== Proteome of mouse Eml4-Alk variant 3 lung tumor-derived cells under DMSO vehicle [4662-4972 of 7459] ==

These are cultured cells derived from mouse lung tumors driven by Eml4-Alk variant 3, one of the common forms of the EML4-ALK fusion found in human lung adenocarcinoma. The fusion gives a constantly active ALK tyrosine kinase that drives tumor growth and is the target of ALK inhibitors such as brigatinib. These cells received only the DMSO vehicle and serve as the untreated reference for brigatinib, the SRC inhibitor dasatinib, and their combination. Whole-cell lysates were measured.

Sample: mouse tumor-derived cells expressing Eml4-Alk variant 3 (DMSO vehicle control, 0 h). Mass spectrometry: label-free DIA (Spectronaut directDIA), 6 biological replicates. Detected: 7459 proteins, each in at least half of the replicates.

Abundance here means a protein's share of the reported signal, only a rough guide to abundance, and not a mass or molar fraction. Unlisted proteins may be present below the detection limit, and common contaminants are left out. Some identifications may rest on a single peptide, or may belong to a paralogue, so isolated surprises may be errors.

- Mipol1, Mirror-image polydactyly gene 1 protein homolog [Q9D9F8]	12 ppm, seen in 3 of 6
- Smim26, Gene model 561, (NCBI) [Q3V460]	12 ppm
- Rrp1, Ribosomal RNA processing protein 1 homolog A [P56183]	12 ppm
- Galc, Galactocerebrosidase [P54818]	12 ppm
- Ago1, Protein argonaute-1 [Q8CJG1]	12 ppm
- Smap1, Stromal membrane-associated protein 1 [Q91VZ6]	12 ppm
- Snx7, Sorting nexin-7 [F8WI30]	12 ppm
- Efr3a, Protein EFR3 homolog A [Q8BG67]	12 ppm
- Kif21b, Kinesin-like protein KIF21B [Q9QXL1]	12 ppm
- Stx6, Syntaxin-6 [Q9JKK1]	12 ppm
- Lss, Lanosterol synthase [Q8BLN5]	12 ppm
- Rps6ka5, Ribosomal protein S6 kinase alpha-5 [Q8C050]	12 ppm
- Cdr2l, Cerebellar degeneration-related protein 2-like [A2A6T1]	12 ppm
- Erf, ETS domain-containing transcription factor ERF [P70459]	12 ppm
- Fiz1, Flt3-interacting zinc finger protein 1 [Q9WTJ4]	12 ppm
- Abhd6, Monoacylglycerol lipase ABHD6 [Q8R2Y0]	12 ppm
- Krr1, KRR1 small subunit processome component homolog [Q8BGA5]	12 ppm
- Psmc3ip, Homologous-pairing protein 2 homolog [O35047]	12 ppm
- Trappc13, Trafficking protein particle complex subunit 13 [Q3TIR1]	12 ppm
- Baz2a, Bromodomain adjacent to zinc finger domain protein 2A [Q91YE5]	12 ppm
- Stim2, Stromal interaction molecule 2 [P83093]	12 ppm
- Ldah, Lipid droplet-associated hydrolase [Q8BVA5]	12 ppm
- Gtf2a1, Transcription initiation factor IIA subunit 1 [Q99PM3]	12 ppm
- Noa1, Nitric oxide-associated protein 1 [Q9JJG9]	12 ppm
- Uxt, Protein UXT [Q9WTZ0]	12 ppm
- Lrrc57, Leucine-rich repeat-containing protein 57 [Q9D1G5]	12 ppm
- Golga5, Golgin subfamily A member 5 [Q9QYE6]	12 ppm
- Haus5, HAUS augmin-like complex subunit 5 [Q9D786]	12 ppm
- Mnat1, CDK-activating kinase assembly factor MAT1 [P51949]	12 ppm
- Tmem245, Transmembrane protein 245 [B1AZA5]	12 ppm
- Aifm2, Ferroptosis suppressor protein 1 [Q8BUE4]	12 ppm
- Osbpl8, Oxysterol-binding protein-related protein 8 [B9EJ86]	12 ppm
- Med18, Mediator of RNA polymerase II transcription subunit 18 [Q9CZ82]	12 ppm
- Rbm42, RNA-binding protein 42 [Q91V81]	12 ppm
- Fam133b, Protein FAM133B [Q9CVI2]	12 ppm
- Reps1, RalBP1-associated Eps domain-containing protein 1 [O54916]	12 ppm
- Bicra, BRD4-interacting chromatin-remodeling complex-associated protein [F8VPZ9]	12 ppm
- Fanci, Fanconi anemia group I protein homolog [Q8K368]	12 ppm
- Vrk3, Serine/threonine-protein kinase VRK3 [Q8K3G5]	12 ppm
- Rft1, Man(5)GlcNAc(2)-PP-dolichol translocation protein RFT1 [Q8C3B8]	12 ppm
- Ggcx, Vitamin K-dependent gamma-carboxylase [Q9QYC7]	12 ppm
- Kdm3b, Lysine-specific demethylase 3B [Q6ZPY7]	12 ppm
- Akap5, A-kinase anchor protein 5 [D3YVF0]	12 ppm
- Kirrel1, Kin of IRRE-like protein 1 [Q80W68]	12 ppm
- Tmem106c, Transmembrane protein 106C [Q80VP8]	12 ppm, seen in 4 of 6
- Snx17, Sorting nexin-17 [Q8BVL3]	12 ppm
- Yeats2, YEATS domain-containing protein 2 [Q3TUF7]	12 ppm
- Tapbpl, Tapasin-related protein [Q8VD31]	12 ppm
- P2rx4, P2X purinoceptor [D3Z5U5]	12 ppm
- Yy1, Transcriptional repressor protein YY1 [Q00899]	12 ppm
- Pou2f1, POU domain, class 2, transcription factor 1 [P25425]	12 ppm
- Surf2, Surfeit locus protein 2 [P09926]	12 ppm
- Hdgfl3, Hepatoma-derived growth factor-related protein 3 [Q9JMG7]	12 ppm
- Camk1, Calcium/calmodulin-dependent protein kinase type 1 [Q91YS8]	12 ppm
- Rab38, Ras-related protein Rab-38 [Q8QZZ8]	12 ppm
- Stard3nl, STARD3 N-terminal-like protein [Q9DCI3]	12 ppm
- Rrad, GTP-binding protein RAD [O88667]	12 ppm
- Lysmd2, LysM and putative peptidoglycan-binding domain-containing protein 2 [G3X915]	12 ppm
- Fam177a1, Protein FAM177A1 [Q8BR63]	12 ppm
- Plgrkt, Plasminogen receptor (KT) [Q9D3P8]	12 ppm
- Rnf14, E3 ubiquitin-protein ligase RNF14 [Q9JI90]	12 ppm
- Grn, Progranulin [P28798]	12 ppm
- Spg7, Mitochondrial inner membrane m-AAA protease component paraplegin [Q3ULF4]	12 ppm
- Pvr, Poliovirus receptor [Q8K094]	12 ppm
- Taf4, TATA-box-binding protein-associated factor 4 [A0A2I3BPN6]	12 ppm
- Spty2d1, Protein SPT2 homolog [Q68FG3]	12 ppm
- Malsu1, Mitochondrial assembly of ribosomal large subunit protein 1 [Q9CWV0]	12 ppm
- Cpne2, Copine-2 [P59108]	12 ppm
- Filip1l, Filamin A-interacting protein 1-like [Q6P6L0]	12 ppm
- Fermt2, Fermitin family homolog 2 [Q8CIB5]	12 ppm
- Anapc5, Anaphase-promoting complex subunit 5 [Q8BTZ4]	12 ppm
- Dock8, Dedicator of cytokinesis protein 8 [Q8C147]	12 ppm
- Map3k7, Mitogen-activated protein kinase kinase kinase 7 [Q62073]	12 ppm
- Cdc42ep2, Cdc42 effector protein 2 [Q8JZX9]	12 ppm
- Wtap, Pre-mRNA-splicing regulator WTAP [Q9ER69]	12 ppm
- Tceal9, Transcription elongation factor A protein-like 9 [Q9DD24]	12 ppm
- Tbcc, Tubulin-specific chaperone C [Q8VCN9]	12 ppm
- Ints9, Integrator complex subunit 9 [Q8K114]	12 ppm
- Tssc4, U5 small nuclear ribonucleoprotein TSSC4 [Q9JHE7]	12 ppm
- Cog7, Conserved oligomeric Golgi complex subunit 7 [Q3UM29]	12 ppm
- Mgme1, Mitochondrial genome maintenance exonuclease 1 [Q9CXC3]	12 ppm
- Srek1, Splicing regulatory glutamine/lysine-rich protein 1 [Q8BZX4]	12 ppm
- Fat1, FAT atypical cadherin 1 [A0A087WRT4]	12 ppm
- Tmlhe, Trimethyllysine dioxygenase, mitochondrial [Q91ZE0]	12 ppm
- Daxx, Death domain-associated protein 6 [Q3UKR0]	12 ppm
- Polb, DNA polymerase beta [Q8K409]	12 ppm
- Gtf3c2, General transcription factor 3C polypeptide 2 [Q8BL74]	12 ppm
- Clk3, Dual specificity protein kinase CLK3 [O35492]	12 ppm
- Hook2, Protein Hook homolog 2 [Q7TMK6]	12 ppm
- Phf14, PHD finger protein 14 [Q9D4H9]	12 ppm
- Dok1, Docking protein 1 [P97465]	12 ppm
- Mafg, Transcription factor MafG [O54790]	12 ppm
- Rnf25, E3 ubiquitin-protein ligase RNF25 [Q9QZR0]	12 ppm
- Uchl1, Ubiquitin carboxyl-terminal hydrolase isozyme L1 [Q9R0P9]	12 ppm
- Ccdc134, Coiled-coil domain-containing protein 134 [Q8C7V8]	12 ppm
- Dnajb2, DnaJ homolog subfamily B member 2 [Q9QYI5]	12 ppm
- Naa38, N-alpha-acetyltransferase 38, NatC auxiliary subunit [Q9D2U5]	12 ppm
- Q8C5K5, Uncharacterized protein CXorf38 homolog	12 ppm
- Rragc, Ras-related GTP-binding protein C [Q99K70]	12 ppm
- Mttp, Microsomal triglyceride transfer protein large subunit [O08601]	12 ppm
- Ergic2, Endoplasmic reticulum-Golgi intermediate compartment protein 2 [Q9CR89]	12 ppm
- Taco1, Translational activator of cytochrome c oxidase 1 [Q8K0Z7]	12 ppm
- Rnf20, E3 ubiquitin-protein ligase BRE1A [Q5DTM8]	12 ppm
- Gemin6, Gem-associated protein 6 [Q9CX53]	12 ppm
- Acap2, Arf-GAP with coiled-coil, ANK repeat and PH domain-containing protein 2 [Q6ZQK5]	12 ppm
- Dhx35, RNA helicase [A2ACQ1]	12 ppm
- Guk1, Guanylate kinase [Q64520]	12 ppm
- Taf6, Transcription initiation factor TFIID subunit 6 [Q62311]	12 ppm
- Dda1, DET1- and DDB1-associated protein 1 [Q9D9Z5]	12 ppm
- rp9, Retinitis pigmentosa 9 protein homolog [P97762]	12 ppm
- Wdtc1, WD and tetratricopeptide repeats protein 1 [Q80ZK9]	12 ppm
- Smim14, Small integral membrane protein 14 [Q91VT8]	12 ppm
- Lats1, Serine/threonine-protein kinase LATS1 [Q8BYR2]	12 ppm
- Arpp19, cAMP-regulated phosphoprotein 19 [P56212]	12 ppm
- Smarcal1, SWI/SNF-related matrix-associated actin-dependent regulator of chromatin subfamily A-like protein 1 [Q8BJL0]	12 ppm
- Rnf128, E3 ubiquitin-protein ligase RNF128 [Q9D304]	12 ppm
- Tmppe, Transmembrane protein with metallophosphoesterase domain [D3Z286]	12 ppm
- Trp53rkb, Non-specific serine/threonine protein kinase [Q543M9]	12 ppm
- Fpgt, Fucose-1-phosphate guanylyltransferase [G5E8F4]	12 ppm
- Isg20l2, Interferon-stimulated 20 kDa exonuclease-like 2 [Q3U1G5]	12 ppm
- Cgnl1, Cingulin-like protein 1 [Q6AW69]	12 ppm
- Pip4k2b, Phosphatidylinositol 5-phosphate 4-kinase type-2 beta [Q80XI4]	12 ppm
- Fam114a1, Protein Noxp20 [Q9D281]	12 ppm
- Timm10b, Mitochondrial import inner membrane translocase subunit Tim10 B [Q9WV96]	12 ppm
- Hivep2, Transcription factor HIVEP2 [Q3UHF7]	12 ppm, seen in 5 of 6
- Clk1, Dual specificity protein kinase CLK1 [P22518]	12 ppm
- Reep6, Receptor expression-enhancing protein 6 [Q9JM62]	12 ppm
- Atp6v1c2, V-type proton ATPase subunit C 2 [Q99L60]	12 ppm
- Chpf, Chondroitin sulfate synthase 2 [Q6IQX7]	12 ppm
- Fbxw8, F-box/WD repeat-containing protein 8 [Q8BIA4]	12 ppm
- Fbxw11, F-box/WD repeat-containing protein 11 [Q5SRY7]	12 ppm
- Med27, Mediator of RNA polymerase II transcription subunit 27 [Q9DB40]	12 ppm
- Pla2g15, Lysosomal phospholipase A and acyltransferase [Q8VEB4]	12 ppm
- Tapt1, Transmembrane anterior posterior transformation protein 1 [Q4VBD2]	12 ppm
- Ccdc137, Coiled-coil domain-containing protein 137 [Q8R0K4]	12 ppm
- Rars2, Probable arginine--tRNA ligase, mitochondrial [Q3U186]	12 ppm
- Lad1, Ladinin-1 [P57016]	12 ppm
- Eefsec, Selenocysteine-specific elongation factor [Q9JHW4]	12 ppm
- Nhlrc2, NHL repeat-containing protein 2 [Q8BZW8]	12 ppm
- Golga3, Golgin subfamily A member 3 [P55937]	12 ppm
- Nfic, Nuclear factor 1 C-type [P70255]	12 ppm
- Cit, Citron Rho-interacting kinase [P49025]	12 ppm
- Ctdnep1, CTD nuclear envelope phosphatase 1 [Q3TP92]	12 ppm
- Otulin, Ubiquitin thioesterase otulin [Q3UCV8]	12 ppm
- Nme3, Nucleoside diphosphate kinase 3 [Q9WV85]	12 ppm
- Chuk, Inhibitor of nuclear factor kappa-B kinase subunit alpha [Q60680]	12 ppm
- Ndc80, Kinetochore protein NDC80 homolog [Q9D0F1]	12 ppm
- Gle1, mRNA export factor GLE1 [Q8R322]	12 ppm
- Orc5, Origin recognition complex subunit 5 [Q9WUV0]	12 ppm
- Rras, Ras-related protein R-Ras [P10833]	12 ppm
- Rpusd1, RNA pseudouridylate synthase domain-containing protein 1 [Q8VCZ8]	12 ppm, seen in 5 of 6
- Ipo13, Importin-13 [Q8K0C1]	12 ppm
- Gm2a, Ganglioside GM2 activator [Q60648]	12 ppm
- Mgat1, Alpha-1,3-mannosyl-glycoprotein 2-beta-N-acetylglucosaminyltransferase [P27808]	12 ppm
- Chchd4, Mitochondrial intermembrane space import and assembly protein 40 [Q8VEA4]	11 ppm
- Gosr2, Golgi SNAP receptor complex member 2 [O35166]	11 ppm
- Zbtb8os, Protein archease [Q505B7]	11 ppm
- Slc4a2, Anion exchange protein 2 [P13808]	11 ppm
- Urb1, Nucleolar pre-ribosomal-associated protein 1 [Q571H0]	11 ppm
- Nsun4, 5-cytosine rRNA methyltransferase NSUN4 [Q9CZ57]	11 ppm
- Vrk2, Serine/threonine-protein kinase VRK2 [Q8BN21]	11 ppm
- Cemip2, Cell surface hyaluronidase [Q5FWI3]	11 ppm
- Pilra, Paired immunoglobulin-like type 2 receptor alpha [Q2YFS3]	11 ppm, seen in 4 of 6
- Uxs1, UDP-glucuronic acid decarboxylase 1 [Q91XL3]	11 ppm
- Tmem50b, Transmembrane protein 50B [Q9D1X9]	11 ppm
- Arsb, Arylsulfatase B [P50429]	11 ppm
- Tmem168, Transmembrane protein 168 [Q91VX9]	11 ppm
- Papss2, Bifunctional 3'-phosphoadenosine 5'-phosphosulfate synthase 2 [O88428]	11 ppm
- Dus2, tRNA-dihydrouridine(20) synthase [NAD(P)+]-like [Q9D7B1]	11 ppm
- Jagn1, Protein jagunal homolog 1 [Q5XKN4]	11 ppm
- Mboat7, Membrane-bound acylglycerophosphatidylinositol O-acyltransferase MBOAT7 [Q8CHK3]	11 ppm
- Ndufaf1, Complex I intermediate-associated protein 30, mitochondrial [Q9CWX2]	11 ppm
- Fer, Tyrosine-protein kinase Fer [P70451]	11 ppm
- Cbll1, E3 ubiquitin-protein ligase Hakai [Q9JIY2]	11 ppm
- Clca3b, Chloride channel accessory 3B [E9PUL3]	11 ppm, seen in 5 of 6
- Dnaja4, DnaJ homolog subfamily A member 4 [Q9JMC3]	11 ppm
- Cth, Cystathionine gamma-lyase [Q8VCN5]	11 ppm
- Jmjd7, Bifunctional peptidase and (3S)-lysyl hydroxylase Jmjd7 [P0C872]	11 ppm
- Msantd2, Myb/SANT-like DNA-binding domain-containing protein 2 [Q6NZR2]	11 ppm
- Fzd7, Frizzled-7 [Q61090]	11 ppm
- Tfeb, Transcription factor EB [Q9R210]	11 ppm
- Comp, Cartilage oligomeric matrix protein [Q9R0G6]	11 ppm
- Spns1, Protein spinster homolog 1 [Q8R0G7]	11 ppm
- Taf1, Transcription initiation factor TFIID subunit 1 [Q80UV9]	11 ppm
- Grk6, G protein-coupled receptor kinase [A0A286YDZ5]	11 ppm
- Wdr46, WD repeat-containing protein 46 [Q9Z0H1]	11 ppm
- Wdr45, WD repeat domain phosphoinositide-interacting protein 4 [Q91VM3]	11 ppm
- Ccl2, C-C motif chemokine 2 [P10148]	11 ppm, seen in 5 of 6
- Aldh1a3, Retinaldehyde dehydrogenase 3 [Q9JHW9]	11 ppm
- Polr3a, DNA-directed RNA polymerase subunit [B2RXC6]	11 ppm
- Osbpl11, Oxysterol-binding protein-related protein 11 [Q8CI95]	11 ppm
- Rybp, RING1 and YY1-binding protein [Q8CCI5]	11 ppm
- Ly6e, Lymphocyte antigen 6E [Q64253]	11 ppm
- Tmbim6, Bax inhibitor 1 [Q9D2C7]	11 ppm
- Ppp2r3a, 3222402P14Rik protein [B2RXC8]	11 ppm
- Atp6v0a2, V-type proton ATPase 116 kDa subunit a 2 [P15920]	11 ppm
- Crlf1, Cytokine receptor-like factor 1 [Q9JM58]	11 ppm
- Ampd3, AMP deaminase 3 [O08739]	11 ppm
- Pank4, 4'-phosphopantetheine phosphatase [Q80YV4]	11 ppm
- Nsun6, tRNA (cytosine(72)-C(5))-methyltransferase NSUN6 [Q7TS68]	11 ppm
- Zbtb10, Zinc finger and BTB domain-containing 10 [E9Q8X5]	11 ppm, seen in 4 of 6
- Herc2, E3 ubiquitin-protein ligase HERC2 [Q4U2R1]	11 ppm
- Aldh4a1, Delta-1-pyrroline-5-carboxylate dehydrogenase, mitochondrial [Q8CHT0]	11 ppm
- Nol3, Nucleolar protein 3 [Q9D1X0]	11 ppm
- Ints6, Integrator complex subunit 6 [Q6PCM2]	11 ppm
- Septin4, Septin-4 [P28661]	11 ppm
- Plekhf1, Pleckstrin homology domain-containing family F member 1 [Q3TB82]	11 ppm
- Prkdc, DNA-dependent protein kinase catalytic subunit [P97313]	11 ppm
- Q9CRW3, UPF0538 protein C2orf76 homolog	11 ppm
- Cc2d1b, Coiled-coil and C2 domain-containing protein 1B [Q8BRN9]	11 ppm
- Rictor, Rapamycin-insensitive companion of mTOR [Q6QI06]	11 ppm
- Sema3e, Semaphorin-3E [P70275]	11 ppm
- Vps50, Syndetin [Q8CI71]	11 ppm
- Rab27b, Ras-related protein Rab-27B [Q99P58]	11 ppm
- Bmp2k, BMP-2-inducible protein kinase [Q91Z96]	11 ppm
- Rapgef6, Rap guanine nucleotide exchange factor (GEF) 6 [A0A5F8MPT3]	11 ppm
- Ccnt1, Cyclin-T1 [Q9QWV9]	11 ppm
- Meaf6, Chromatin modification-related protein MEAF6 [Q2VPQ9]	11 ppm
- Rab8b, Ras-related protein Rab-8B [P61028]	11 ppm
- Arih2, E3 ubiquitin-protein ligase ARIH2 [Q9Z1K6]	11 ppm
- Dnajc22, DnaJ homolog subfamily C member 22 [Q8CHS2]	11 ppm
- Lztr1, Leucine-zipper-like transcriptional regulator 1 [Q9CQ33]	11 ppm
- Tns2, Tensin-2 [Q8CGB6]	11 ppm
- Vhl, von Hippel-Lindau disease tumor suppressor [P40338]	11 ppm
- Fbxl18, F-box and leucine-rich repeat protein 18 [E9PYR1]	11 ppm
- Vkorc1, Vitamin K epoxide reductase complex subunit 1 [Q9CRC0]	11 ppm
- Pfdn6, Prefoldin subunit 6 [Q03958]	11 ppm
- Icam1, Intercellular adhesion molecule 1 [P13597]	11 ppm
- Lgals9, Galectin-9 [O08573]	11 ppm
- Csnk1e, Casein kinase I isoform epsilon [Q9JMK2]	11 ppm
- Mapk8, Mitogen-activated protein kinase [A6P3E4]	11 ppm
- Coro7, Coronin-7 [Q9D2V7]	11 ppm
- Nol7, U3 small nucleolar RNA-associated protein NOL7 [Q9D7Z3]	11 ppm
- Tbcel, Tubulin-specific chaperone cofactor E-like protein [Q8C5W3]	11 ppm
- Fntb, Protein farnesyltransferase subunit beta [Q8K2I1]	11 ppm
- Scamp1, Secretory carrier-associated membrane protein 1 [Q8K021]	11 ppm
- Gpr137b, Integral membrane protein GPR137B [Q8BNQ3]	11 ppm
- Iqsec1, IQ motif and SEC7 domain-containing protein 1 [A0A1D5RM83]	11 ppm
- Lcmt2, tRNA wybutosine-synthesizing protein 4 [Q8BYR1]	11 ppm
- Exog, Nuclease EXOG, mitochondrial [Q8C163]	11 ppm
- Selenbp1, Methanethiol oxidase [P17563]	11 ppm
- Tmed3, Transmembrane emp24 domain-containing protein 3 [Q78IS1]	11 ppm
- Get1, Guided entry of tail-anchored proteins factor 1 [Q8K0D7]	11 ppm
- Gnl3l, Guanine nucleotide-binding protein-like 3-like protein [Q6PGG6]	11 ppm
- Scaf1, Splicing factor, arginine/serine-rich 19 [Q5U4C3]	11 ppm
- Sowahc, Ankyrin repeat domain-containing protein SOWAHC [Q8C0J6]	11 ppm
- Mfsd5, Molybdate-anion transporter [Q921Y4]	11 ppm
- Bicd2, Protein bicaudal D homolog 2 [Q921C5]	11 ppm
- Sdf2, Stromal cell-derived factor 2 [Q9DCT5]	11 ppm
- Dhx8, ATP-dependent RNA helicase DHX8 [A2A4P0]	11 ppm
- Frk, Tyrosine-protein kinase FRK [Q922K9]	11 ppm
- Tlk2, Serine/threonine-protein kinase tousled-like 2 [O55047]	11 ppm
- Med10, Mediator of RNA polymerase II transcription subunit 10 [Q9CXU0]	11 ppm
- Gse1, Genetic suppressor element 1 [Q3U3C9]	11 ppm
- Mcts2, Malignant T-cell-amplified sequence 2 [Q9CQ21]	11 ppm
- Timp3, Metalloproteinase inhibitor 3 [P39876]	11 ppm
- Znf579, Zinc finger protein 579 [Q80VM4]	11 ppm, seen in 5 of 6
- Wars2, Tryptophan--tRNA ligase, mitochondrial [Q9CYK1]	11 ppm
- Slc29a2, Equilibrative nucleoside transporter 2 [Q61672]	11 ppm
- Cir1, Corepressor interacting with RBPJ 1 [Q9DA19]	11 ppm
- Cic, Protein capicua homolog [Q924A2]	11 ppm
- Bod1l, Biorientation of chromosomes in cell division protein 1-like 1 [E9Q6J5]	11 ppm
- Syap1, Synapse-associated protein 1 [Q9D5V6]	11 ppm
- Ahr, Aryl hydrocarbon receptor [P30561]	11 ppm
- Spen, Msx2-interacting protein [A2ADB0]	11 ppm
- Imp3, U3 small nucleolar ribonucleoprotein protein IMP3 [Q921Y2]	11 ppm
- Sdf4, 45 kDa calcium-binding protein [Q61112]	11 ppm
- Ilvbl, 2-hydroxyacyl-CoA lyase 2 [Q8BU33]	11 ppm
- Znf428, Zinc finger protein 428 [Q8C1M2]	11 ppm
- Pigb, GPI alpha-1,2-mannosyltransferase 3 [Q9JJQ0]	11 ppm
- Slc9a1, Sodium/hydrogen exchanger 1 [Q61165]	11 ppm
- Ptcd2, Pentatricopeptide repeat-containing protein 2, mitochondrial [Q8R3K3]	11 ppm
- Abcb10, ATP-binding cassette sub-family B member 10, mitochondrial [Q9JI39]	11 ppm
- Rngtt, mRNA-capping enzyme [O55236]	11 ppm
- Rabgef1, Rab5 GDP/GTP exchange factor [Q9JM13]	11 ppm
- Maz, Myc-associated zinc finger protein [P56671]	11 ppm
- Taok1, Serine/threonine-protein kinase TAO1 [Q5F2E8]	11 ppm
- Sh2d1b, SH2 domain-containing protein 1B [O35324]	11 ppm
- Hikeshi, Protein Hikeshi [Q9DD02]	11 ppm
- Slc26a2, Sulfate transporter [Q62273]	11 ppm
- Kbtbd11, Kelch repeat and BTB domain-containing protein 11 [Q8BNW9]	11 ppm
- Lemd2, LEM domain-containing protein 2 [Q6DVA0]	11 ppm
- Spryd4, SPRY domain-containing protein 4 [Q91WK1]	11 ppm
- Tbp, TATA-box-binding protein [P29037]	11 ppm
- Abl2, Tyrosine-protein kinase ABL2 [Q4JIM5]	11 ppm
- Ect2, Protein ECT2 [Q07139]	11 ppm
- Arfrp1, ADP-ribosylation factor-related protein 1 [Q8BXL7]	11 ppm
- Znf148, Zinc finger protein 148 [Q61624]	11 ppm
- Ypel5, Protein yippee-like 5 [P62700]	11 ppm
- Sorbs1, Sorbin and SH3 domain-containing protein 1 [Q62417]	11 ppm
- Isoc1, Isochorismatase domain-containing protein 1 [Q91V64]	11 ppm
- Hectd3, E3 ubiquitin-protein ligase HECTD3 [Q3U487]	11 ppm
- Stau2, Double-stranded RNA-binding protein Staufen homolog 2 [Q8CJ67]	11 ppm
- Mzt1, Mitotic-spindle organizing protein 1 [Q8BUR9]	11 ppm
- Tmem132a, Transmembrane protein 132A [Q922P8]	11 ppm
- Arnt, Aryl hydrocarbon receptor nuclear translocator [P53762]	11 ppm
- Dcxr, L-xylulose reductase [Q91X52]	11 ppm
- Lratd1, Protein LRATD1 [Q9D650]	11 ppm
- Ttc13, Tetratricopeptide repeat domain 13 [A0A1L1SSC7]	11 ppm
- Pecr, Peroxisomal trans-2-enoyl-CoA reductase [Q99MZ7]	11 ppm
- Mrps18c, Small ribosomal subunit protein bS18m [Q8R2L5]	11 ppm
- Adam15, Disintegrin and metalloproteinase domain-containing protein 15 [O88839]	11 ppm
- Prpf18, Pre-mRNA-splicing factor 18 [Q8BM39]	11 ppm
- Pdzd8, PDZ domain-containing protein 8 [B9EJ80]	11 ppm
- Slc38a10, Solute carrier family 38 member 10 [Q5I012]	11 ppm
- Xrn1, 5'-3' exoribonuclease 1 [F8VQ87]	11 ppm
- Noc3l, Nucleolar complex protein 3 homolog [Q8VI84]	11 ppm
- Rap1gap, Rap1 GTPase-activating protein 1 [A2ALS5]	11 ppm
- Q9D9H8, Mitochondrial protein C2orf69 homolog	11 ppm
- Pald1, Paladin [P70261]	11 ppm
- Syvn1, E3 ubiquitin-protein ligase synoviolin [Q9DBY1]	11 ppm